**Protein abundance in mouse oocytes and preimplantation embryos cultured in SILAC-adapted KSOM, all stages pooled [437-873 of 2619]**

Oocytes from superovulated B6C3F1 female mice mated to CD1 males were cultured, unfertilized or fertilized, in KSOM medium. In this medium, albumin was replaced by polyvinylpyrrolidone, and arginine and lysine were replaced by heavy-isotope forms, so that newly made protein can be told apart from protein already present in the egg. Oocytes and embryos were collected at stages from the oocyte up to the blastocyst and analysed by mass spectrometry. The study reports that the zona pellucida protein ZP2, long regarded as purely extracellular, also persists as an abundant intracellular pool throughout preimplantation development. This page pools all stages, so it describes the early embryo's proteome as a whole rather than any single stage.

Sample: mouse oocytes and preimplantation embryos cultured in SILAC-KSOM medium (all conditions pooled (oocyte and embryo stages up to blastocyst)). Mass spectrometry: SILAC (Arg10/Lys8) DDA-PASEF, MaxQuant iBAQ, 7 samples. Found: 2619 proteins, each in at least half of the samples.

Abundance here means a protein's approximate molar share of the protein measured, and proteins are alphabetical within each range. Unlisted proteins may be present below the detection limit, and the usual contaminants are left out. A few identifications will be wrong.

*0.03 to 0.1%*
Acox3 – Peroxisomal acyl-coenzyme A oxidase 3
Adh5 – Alcohol dehydrogenase class-3
Adpgk – ADP-dependent glucokinase
Adprh – ADP-ribosylhydrolase ARH1
Aifm1 – Apoptosis-inducing factor 1, mitochondrial
Anp32b – Acidic leucine-rich nuclear phosphoprotein 32 family member B
Aprt – Adenine phosphoribosyltransferase
Arpc1b – Actin-related protein 2/3 complex subunit 1B
Arpc2 – Actin-related protein 2/3 complex subunit 2
Arpp19 – cAMP-regulated phosphoprotein 19
Atg5 – Autophagy protein 5
Atp5f1d – ATP synthase F(1) complex subunit delta, mitochondrial
Atp6v1a – V-type proton ATPase catalytic subunit A
Atp6v1b2 – V-type proton ATPase subunit B, brain isoform
Bola2 – BolA-like protein 2
Cbx1 – Chromobox protein homolog 1
Cdc37 – Hsp90 co-chaperone Cdc37
Chordc1 – Cysteine and histidine-rich domain-containing protein 1
Clic4 – Chloride intracellular channel protein 4
Copb2 – Coatomer subunit beta'
Cops8 – COP9 signalosome complex subunit 8
Cox5a – Cytochrome c oxidase subunit 5A, mitochondrial
Cpt2 – Carnitine O-palmitoyltransferase 2, mitochondrial
Cs – Citrate synthase, mitochondrial
Cul4b – Cullin-4B
Czib – CXXC motif containing zinc binding protein
Daglb – Diacylglycerol lipase-beta
Dcakd – Dephospho-CoA kinase domain-containing protein
Dcp1a – mRNA-decapping enzyme 1A
Ddost – Dolichyl-diphosphooligosaccharide--protein glycosyltransferase 48 kDa subunit
Ddx1 – ATP-dependent RNA helicase DDX1
Ddx39b – Spliceosome RNA helicase Ddx39b
Dynlrb1 – Dynein light chain roadblock-type 1
Eea1 – Early endosome antigen 1
Eif4e – Eukaryotic translation initiation factor 4E
Erp29 – Endoplasmic reticulum resident protein 29
Ethe1 – Persulfide dioxygenase ETHE1, mitochondrial
Fam151a – Protein FAM151A
Fh – Fumarate hydratase, mitochondrial
Fkbp4 – Peptidyl-prolyl cis-trans isomerase FKBP4
Glrx – Glutaredoxin-1
Gnb1 – Guanine nucleotide-binding protein G(I)/G(S)/G(T) subunit beta-1
Hadhb – Trifunctional enzyme subunit beta, mitochondrial
Hibadh – 3-hydroxyisobutyrate dehydrogenase, mitochondrial
Hikeshi – Protein Hikeshi
Hnrnpf – Heterogeneous nuclear ribonucleoprotein F
Hpcal1 – Hippocalcin-like protein 1
Jpt1 – Jupiter microtubule associated homolog 1
Jup – Junction plakoglobin
Kpna2 – Importin subunit alpha-1
Lamtor1 – Ragulator complex protein LAMTOR1
Lsm14b – Protein LSM14 homolog B
Lsm4 – U6 snRNA-associated Sm-like protein LSm4
Map4 – Microtubule-associated protein 4
Mdh1 – Malate dehydrogenase, cytoplasmic
Mtpn – Myotrophin
Naa50 – N-alpha-acetyltransferase 50
Nans – N-acetylneuraminate-9-phosphate synthase
Nasp – Nuclear autoantigenic sperm protein
Naxe – NAD(P)H-hydrate epimerase
Ndufa8 – NADH dehydrogenase [ubiquinone] 1 alpha subcomplex subunit 8
Ndufb4 – NADH dehydrogenase [ubiquinone] 1 beta subcomplex subunit 4
Ndufc2 – NADH dehydrogenase [ubiquinone] 1 subunit C2
Nexn – Nexilin
Oat – Ornithine aminotransferase, mitochondrial
Pa2g4 – Proliferation-associated protein 2G4
Pafah1b1 – Platelet-activating factor acetylhydrolase IB subunit beta
Pex14 – Peroxisomal membrane protein PEX14
Pgrmc2 – Membrane-associated progesterone receptor component 2
Phb2 – Prohibitin-2
Phpt1 – 14 kDa phosphohistidine phosphatase
Pin1rt1 – Peptidyl-prolyl cis-trans isomerase
Plin3 – Perilipin-3
Pls1 – Plastin-1
Polr2d – DNA-directed RNA polymerase II subunit RPB4
Ppib – Peptidyl-prolyl cis-trans isomerase B
Prdx5 – Peroxiredoxin-5, mitochondrial
Psma1 – Proteasome subunit alpha type-1
Psma4 – Proteasome subunit alpha type-4
Psma7/Psma8 – Proteasome subunit alpha type-7
Psmd11 – 26S proteasome non-ATPase regulatory subunit 11
Psmd2 – 26S proteasome non-ATPase regulatory subunit 2
Psmd6 – 26S proteasome non-ATPase regulatory subunit 6
Psmf1 – Proteasome inhibitor PI31 subunit
Rab3d – Ras-related protein Rab-3D
Rab5c – Ras-related protein Rab-5C
Rack1 – Small ribosomal subunit protein RACK1
Rars1 – Arginine--tRNA ligase, cytoplasmic
Rcn2 – Reticulocalbin-2
Rgn – Regucalcin
Rhot1 – Mitochondrial Rho GTPase 1
Rpl19 – Large ribosomal subunit protein eL19
Rpl27a – Large ribosomal subunit protein uL15
Rpl3 – Large ribosomal subunit protein uL3
Rpl4 – Large ribosomal subunit protein uL4
Rpl7 – Large ribosomal subunit protein uL30
Rplp0 – Large ribosomal subunit protein uL10
Rps15 – Small ribosomal subunit protein uS19
Rtcb – RNA-splicing ligase RtcB homolog
RTRAF – RNA transcription, translation and transport factor protein
Ruvbl1 – RuvB-like 1
Sars1 – Serine--tRNA ligase, cytoplasmic
Scfd1 – Sec1 family domain-containing protein 1
Sdha – Succinate dehydrogenase [ubiquinone] flavoprotein subunit, mitochondrial
Sec22b – Vesicle-trafficking protein SEC22b
Set – Protein SET
Slc25a15 – Mitochondrial ornithine transporter 1
Slc25a3 – Solute carrier family 25 member 3
Spr – Sepiapterin reductase
Strap – Serine-threonine kinase receptor-associated protein
Tardbp – TAR DNA-binding protein 43
Tcl1b2 – Protein TCL1B2
Tm9sf2 – Transmembrane 9 superfamily member 2
Trmt112 – Multifunctional methyltransferase subunit TRM112-like protein
Tsn – Translin
Tubb3 – Tubulin beta-3 chain
Tubb5 – Tubulin beta-5 chain
Tubb6 – Tubulin beta-6 chain
Txnrd1 – Thioredoxin reductase 1, cytoplasmic
Uba6 – Ubiquitin-like modifier-activating enzyme 6
Ubl4a – Ubiquitin-like protein 4A
Uso1 – General vesicular transport factor p115
Usp5 – Ubiquitin carboxyl-terminal hydrolase 5
Vamp7 – Vesicle-associated membrane protein 7
Vapb – Vesicle-associated membrane protein-associated protein B
Vma12 – Vacuolar ATPase assembly protein VMA12
Ybx1 – Y-box-binding protein 1
Zc3h12c – Probable ribonuclease ZC3H12C

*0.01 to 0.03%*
Abhd12 – Lysophosphatidylserine lipase ABHD12
Acaa1a – 3-ketoacyl-CoA thiolase A, peroxisomal
Acadsb – Short/branched chain specific acyl-CoA dehydrogenase, mitochondrial
Acbd3 – Golgi resident protein GCP60
Aco2 – Aconitate hydratase, mitochondrial
Acot13 – Acyl-coenzyme A thioesterase 13
Acot8 – Acyl-coenzyme A thioesterase 8
Acsl1 – Long-chain-fatty-acid--CoA ligase 1
Adsl – Adenylosuccinate lyase
Afg3l2 – Mitochondrial inner membrane m-AAA protease component AFG3L2
Aimp1 – Aminoacyl tRNA synthase complex-interacting multifunctional protein 1
Aimp2 – Aminoacyl tRNA synthase complex-interacting multifunctional protein 2
Aip – AH receptor-interacting protein
Akap12 – A-kinase anchor protein 12
Akr1b8 – Aldose reductase-related protein 2
Aldh4a1 – Delta-1-pyrroline-5-carboxylate dehydrogenase, mitochondrial
Alpg – Alkaline phosphatase, germ cell type
Ano10 – Anoctamin-10
Anxa2 – Annexin A2
Ap2b1 – AP-2 complex subunit beta
Apoo – MICOS complex subunit Mic26
Arf3/Arf1/Arf2 – ADP-ribosylation factor 3
Arfip1 – Arfaptin-1
Arih1 – E3 ubiquitin-protein ligase ARIH1
Arl1 – ADP-ribosylation factor-like protein 1
Arl6ip1 – ADP-ribosylation factor-like protein 6-interacting protein 1
Arpc4 – Actin-related protein 2/3 complex subunit 4
Arpc5l – Actin-related protein 2/3 complex subunit 5-like protein
Aspscr1 – Tether containing UBX domain for GLUT4
Atad1 – Outer mitochondrial transmembrane helix translocase
Atg16l1 – Autophagy-related protein 16-1
Atic – Bifunctional purine biosynthesis protein ATIC
Atl2 – Atlastin-2
Atl3 – Atlastin-3
Atp2a2 – Sarcoplasmic/endoplasmic reticulum calcium ATPase 2
Atp5pf – ATP synthase peripheral stalk subunit F6, mitochondrial
Atp5po – ATP synthase peripheral stalk subunit OSCP, mitochondrial
Atp6ap2 – Renin receptor
Atp6v1e1 – V-type proton ATPase subunit E 1
Atp6v1g1 – V-type proton ATPase subunit G 1
Atp6v1h – V-type proton ATPase subunit H
Bcap31 – B-cell receptor-associated protein 31
Bet1 – BET1 homolog
Bscl2 – Seipin
Cab39 – Calcium-binding protein 39
Calm3/Calm2/Calm1 – Calmodulin-3
Calu – Calumenin
Capza2 – F-actin-capping protein subunit alpha-2
Capzb – F-actin-capping protein subunit beta
Cbr1 – Carbonyl reductase [NADPH] 1
Ccdc6 – Coiled-coil domain-containing protein 6
Cdk5 – Cyclin-dependent kinase 5
Cdv3 – Protein CDV3
Chdh – Choline dehydrogenase, mitochondrial
Chp1 – Calcineurin B homologous protein 1
Ciao1 – Probable cytosolic iron-sulfur protein assembly protein CIAO1
Ciao2b – Cytosolic iron-sulfur assembly component 2B
Clint1 – Clathrin interactor 1
Clpb – Mitochondrial disaggregase
Clta – Clathrin light chain A
Cndp2 – Cytosolic non-specific dipeptidase
Cnot7 – CCR4-NOT transcription complex subunit 7
Cnpy4 – Protein canopy homolog 4
Copa – Coatomer subunit alpha
Copg1 – Coatomer subunit gamma-1
Cops7b – COP9 signalosome complex subunit 7b
Copz1 – Coatomer subunit zeta-1
Coro1c – Coronin-1C
Cox7a2l – Cytochrome c oxidase subunit 7A2-like, mitochondrial
Crk – Adapter molecule crk
Cse1l – Exportin-2
Csnk2a2 – Casein kinase II subunit alpha'
Csrp1 – Cysteine and glycine-rich protein 1
Cstb – Cystatin-B
Dctn2 – Dynactin subunit 2
Dctpp1 – dCTP pyrophosphatase 1
Dcun1d1 – DCN1-like protein 1
Ddt – D-dopachrome decarboxylase
Dhfr – Dihydrofolate reductase
Dnaja3 – DnaJ homolog subfamily A member 3, mitochondrial
Dnajb11 – DnaJ homolog subfamily B member 11
Dnajb4 – DnaJ homolog subfamily B member 4
Dnajc7 – DnaJ homolog subfamily C member 7
Dnajc9 – DnaJ homolog subfamily C member 9
Dtx2 – Probable E3 ubiquitin-protein ligase DTX2
Dut – Deoxyuridine 5'-triphosphate nucleotidohydrolase
Dync1i2 – Cytoplasmic dynein 1 intermediate chain 2
Echdc3 – Enoyl-CoA hydratase domain-containing protein 3, mitochondrial
Eci1 – Enoyl-CoA delta isomerase 1, mitochondrial
Edc4 – Enhancer of mRNA-decapping protein 4
Ehd4 – EH domain-containing protein 4
Eif3b – Eukaryotic translation initiation factor 3 subunit B
Eif3h – Eukaryotic translation initiation factor 3 subunit H
Eif3i – Eukaryotic translation initiation factor 3 subunit I
Eif3l – Eukaryotic translation initiation factor 3 subunit L
Eif3m – Eukaryotic translation initiation factor 3 subunit M
Eif4e1b – Eukaryotic translation initiation factor 4E type 1B
Eif4e3 – Eukaryotic translation initiation factor 4E type 3
Eif4g1 – Eukaryotic translation initiation factor 4 gamma 1
Eif5 – Eukaryotic translation initiation factor 5
Elob – Elongin-B
Eprs1 – Bifunctional glutamate/proline--tRNA ligase
Esd – S-formylglutathione hydrolase
Etfb – Electron transfer flavoprotein subunit beta
Faah – Fatty-acid amide hydrolase 1
Fbxw20 – F-box and WD-40 domain protein 12
Fkbp3 – Peptidyl-prolyl cis-trans isomerase FKBP3
Fsd1 – Fibronectin type III and SPRY domain-containing protein 1
Ftl1 – Ferritin light chain 1
Fxr1 – RNA-binding protein FXR1
Galm – Galactose mutarotase
Ganab – Neutral alpha-glucosidase AB
Glmn – Glomulin
Gltp – Glycolipid transfer protein
Gmps – GMP synthase [glutamine-hydrolyzing]
Gnai2 – Guanine nucleotide-binding protein G(i) subunit alpha-2
Gng12 – Guanine nucleotide-binding protein G(I)/G(S)/G(O) subunit gamma-12
Gorasp2 – Golgi reassembly-stacking protein 2
Gpx1 – Glutathione peroxidase 1
Gspt1 – Eukaryotic peptide chain release factor GTP-binding subunit ERF3A
H1-3 – Histone H1.3
Hadha – Trifunctional enzyme subunit alpha, mitochondrial
Hars1 – Histidine--tRNA ligase, cytoplasmic
Hdgf – Hepatoma-derived growth factor
Hmox2 – Heme oxygenase 2
Hnrnpc – Heterogeneous nuclear ribonucleoproteins C1/C2
Hnrnpd – Heterogeneous nuclear ribonucleoprotein D0
Hsd17b7 – 3-keto-steroid reductase/17-beta-hydroxysteroid dehydrogenase 7
Hspa1a/Hspa1b – Heat shock 70 kDa protein 1A
Iah1 – Isoamyl acetate-hydrolyzing esterase 1 homolog
Idh3g – Isocitrate dehydrogenase [NAD] subunit gamma 1, mitochondrial
Ifit1bl2 – Interferon induced protein with tetratricopeptide repeats 1B like 2
Ifitm3 – Interferon-induced transmembrane protein 3
Igbp1 – Immunoglobulin-binding protein 1
Igf2bp2 – Insulin-like growth factor 2 mRNA-binding protein 2
Ipo8 – Importin-8
Itsn2 – Intersectin-2
Kbtbd7 – Kelch repeat and BTB (POZ) domain containing 7
Kpna7 – Importin subunit alpha-8
Lcmt1 – Leucine carboxyl methyltransferase 1
Letm1 – Mitochondrial proton/calcium exchanger protein
Lrpap1 – Alpha-2-macroglobulin receptor-associated protein
Lrrc47 – Leucine-rich repeat-containing protein 47
Lrrc59 – Leucine-rich repeat-containing protein 59
Lsm7 – U6 snRNA-associated Sm-like protein LSm7
Lypla2 – Acyl-protein thioesterase 2
Magohb/Magoh – Protein mago nashi homolog 2
Mapk1 – Mitogen-activated protein kinase 1
Mat2b – Methionine adenosyltransferase 2 subunit beta
Me1 – NADP-dependent malic enzyme
Me2 – NAD-dependent malic enzyme, mitochondrial
Micos13 – MICOS complex subunit MIC13
Micu1 – Calcium uptake protein 1, mitochondrial
Micu2 – Calcium uptake protein 2, mitochondrial
Mix23 – Protein MIX23
Mms19 – MMS19 nucleotide excision repair protein homolog
Mtco1 – Cytochrome c oxidase subunit 1
Mycbp – c-Myc-binding protein
Myh11 – Myosin-11
Naa11 – N-alpha-acetyltransferase 11
Naca – Nascent polypeptide-associated complex subunit alpha, muscle-specific form
Nadk2 – NAD kinase 2, mitochondrial
Napa – Alpha-soluble NSF attachment protein
Nars1 – Asparagine--tRNA ligase, cytoplasmic
Ncl – Nucleolin
Ndufa10 – NADH dehydrogenase [ubiquinone] 1 alpha subcomplex subunit 10, mitochondrial
Ndufa5 – NADH dehydrogenase [ubiquinone] 1 alpha subcomplex subunit 5
Ndufb5 – NADH dehydrogenase [ubiquinone] 1 beta subcomplex subunit 5, mitochondrial
Ndufb7 – NADH dehydrogenase [ubiquinone] 1 beta subcomplex subunit 7
Ndufb8 – NADH dehydrogenase [ubiquinone] 1 beta subcomplex subunit 8, mitochondrial
Ndufb9 – NADH dehydrogenase [ubiquinone] 1 beta subcomplex subunit 9
Ndufs4 – NADH dehydrogenase [ubiquinone] iron-sulfur protein 4, mitochondrial
Necap2 – Adaptin ear-binding coat-associated protein 2
Nfs1 – Cysteine desulfurase
Nipsnap1 – Protein NipSnap homolog 1
Nln – Neurolysin, mitochondrial
Nlrp4a – NACHT, LRR and PYD domains-containing protein 4A
Nme1 – Nucleoside diphosphate kinase A
Npm1 – Nucleophosmin
Nt5c2 – Cytosolic purine 5'-nucleotidase
Nubpl – Iron-sulfur cluster transfer protein NUBPL
Nucb1 – Nucleobindin-1
Nudt7 – Peroxisomal coenzyme A diphosphatase NUDT7
Nup62 – Nuclear pore glycoprotein p62
Oas1c – Inactive 2'-5' oligoadenylate synthetase 1C
Ociad1 – OCIA domain-containing protein 1
Omt2a – Oocyte maturation, alpha
Opa1 – Dynamin-like GTPase OPA1, mitochondrial
Ostf1 – Osteoclast-stimulating factor 1
Ovgp1 – Oviduct-specific glycoprotein
Pabpc1 – Polyadenylate-binding protein 1
Pabpc1l – Polyadenylate-binding protein 1-like
Parl – Presenilin-associated rhomboid-like protein, mitochondrial
Pbdc1 – Protein PBDC1
Pc – Pyruvate carboxylase, mitochondrial
Pcbd1 – Pterin-4-alpha-carbinolamine dehydratase
Pdcd6 – Programmed cell death protein 6
Pdha1 – Pyruvate dehydrogenase E1 component subunit alpha, somatic form, mitochondrial
Pdzk1 – Na(+)/H(+) exchange regulatory cofactor NHE-RF3
Pex11b – Peroxisomal membrane protein 11B
Pfkl – ATP-dependent 6-phosphofructokinase, liver type
Pgd – 6-phosphogluconate dehydrogenase, decarboxylating
Pigs – GPI-anchor transamidase component PIGS
Pitpna – Phosphatidylinositol transfer protein alpha isoform
Pitrm1 – Presequence protease, mitochondrial
Ppid – Peptidyl-prolyl cis-trans isomerase D
Ppp1r7 – Protein phosphatase 1 regulatory subunit 7
Ppp5c – Serine/threonine-protein phosphatase 5
Pramel25 – PRAME like 25
Prdx3 – Thioredoxin-dependent peroxide reductase, mitochondrial
Prkcsh – Glucosidase 2 subunit beta
Prps1 – Ribose-phosphate pyrophosphokinase 1
Psma3 – Proteasome subunit alpha type-3
Psmb4 – Proteasome subunit beta type-4
Psmb7 – Proteasome subunit beta type-7
Psmc2 – 26S proteasome regulatory subunit 7
Psmc5 – 26S proteasome regulatory subunit 8
Psmc6 – 26S proteasome regulatory subunit 10B
Psmd1 – 26S proteasome non-ATPase regulatory subunit 1
Psmd12 – 26S proteasome non-ATPase regulatory subunit 12
Psmd7 – 26S proteasome non-ATPase regulatory subunit 7
Psmd9 – 26S proteasome non-ATPase regulatory subunit 9
Psme3 – Proteasome activator complex subunit 3
Ptbp2 – Polypyrimidine tract-binding protein 2
Ptgr1 – Prostaglandin reductase 1
Ptrh2 – Peptidyl-tRNA hydrolase 2, mitochondrial
Q91V76 – Ester hydrolase C11orf54 homolog
Qars1 – Glutamine--tRNA ligase
Qdpr – Dihydropteridine reductase
QNG1 – Queuosine 5'-phosphate N-glycosylase/hydrolase
Rab10 – Ras-related protein Rab-10
Rab3gap1 – Rab3 GTPase-activating protein catalytic subunit
Rab3gap2 – Rab3 GTPase-activating protein non-catalytic subunit
Rac1/Rac2/Rac3 – Ras-related C3 botulinum toxin substrate 1
Rap1gds1 – Rap1 GTPase-GDP dissociation stimulator 1
Rcc2 – Protein RCC2
Reep2 – Receptor expression-enhancing protein 2
Rnf170 – E3 ubiquitin-protein ligase RNF170
Rpe – Ribulose-phosphate 3-epimerase
Rpl18a – Large ribosomal subunit protein eL20
Rpl21 – Large ribosomal subunit protein eL21
Rpl26 – Large ribosomal subunit protein uL24
Rpl27 – Large ribosomal subunit protein eL27
Rpl30 – Large ribosomal subunit protein eL30
Rpl31 – Large ribosomal subunit protein eL31
Rps15a – Small ribosomal subunit protein uS8
Rps23 – Small ribosomal subunit protein uS12
Rps25 – Small ribosomal subunit protein eS25
Rps9 – Small ribosomal subunit protein uS4
Rpsa – Small ribosomal subunit protein uS2
Rrm2b – Ribonucleoside-diphosphate reductase subunit M2 B
Ruvbl2 – RuvB-like 2
Sar1a – Small COPII coat GTPase SAR1A
Scp2 – Sterol carrier protein 2
Sdf2 – Stromal cell-derived factor 2
Selenow – Selenoprotein W
Septin2 – Septin-2
Serbp1 – SERPINE1 mRNA-binding protein 1
Sf3b5 – Splicing factor 3B subunit 5
Sh3bgrl2 – SH3 domain-binding glutamic acid-rich-like protein 2
Sirt5 – NAD-dependent protein deacylase sirtuin-5, mitochondrial
Skic8 – Superkiller complex protein 8
Slc25a31 – ADP/ATP translocase 4
Slc25a4 – ADP/ATP translocase 1
Snrpf – Small nuclear ribonucleoprotein F
Snx12 – Sorting nexin-12
Srm – Spermidine synthase
Ssbp1 – Single-stranded DNA-binding protein, mitochondrial
Ssr4 – Translocon-associated protein subunit delta
Ssrp1 – FACT complex subunit SSRP1
Stat3 – Signal transducer and activator of transcription 3
Strn – Striatin
Suclg1 – Succinate--CoA ligase [ADP/GDP-forming] subunit alpha, mitochondrial
Sumo2 – Small ubiquitin-related modifier 2
Surf4 – Surfeit locus protein 4
Syncrip – Heterogeneous nuclear ribonucleoprotein Q
Tfg – TFG protein
Timm10 – Mitochondrial import inner membrane translocase subunit Tim10
Timm44 – Mitochondrial import inner membrane translocase subunit TIM44
Tmed7 – Transmembrane emp24 domain-containing protein 7
Tnpo1 – Transportin-1
Tomm22 – Mitochondrial import receptor subunit TOM22 homolog
Tuba1b – Tubulin alpha-1B chain
Tubb2a – Tubulin beta-2A chain
Txn2 – Thioredoxin, mitochondrial
Txndc12 – Thioredoxin domain-containing protein 12
Txnl1 – Thioredoxin-like protein 1
Tyms – Thymidylate synthase
Ube2a – Ubiquitin-conjugating enzyme E2 A
Ube2g1 – Ubiquitin-conjugating enzyme E2 G1
Ube2l3 – Ubiquitin-conjugating enzyme E2 L3
Ube2m – NEDD8-conjugating enzyme Ubc12
Ube2s – Ubiquitin-conjugating enzyme E2 S
Ubxn1 – UBX domain-containing protein 1
Upp1 – Uridine phosphorylase 1
Uqcc1 – Ubiquinol-cytochrome c reductase complex assembly factor 1
Usp14 – Ubiquitin carboxyl-terminal hydrolase 14
Usp15 – Ubiquitin carboxyl-terminal hydrolase 15
Usp9x – Ubiquitin carboxyl-terminal hydrolase 9X
Vac14 – Protein VAC14 homolog
Vat1 – Synaptic vesicle membrane protein VAT-1 homolog
Vps26a – Vacuolar protein sorting-associated protein 26A
Vps29 – Vacuolar protein sorting-associated protein 29
Vps35 – Vacuolar protein sorting-associated protein 35
Vta1 – Vacuolar protein sorting-associated protein VTA1 homolog
Wdr5 – WD repeat-containing protein 5
Wdr82 – WD repeat-containing protein 82
Xpo1 – Exportin-1
Ywhah – 14-3-3 protein eta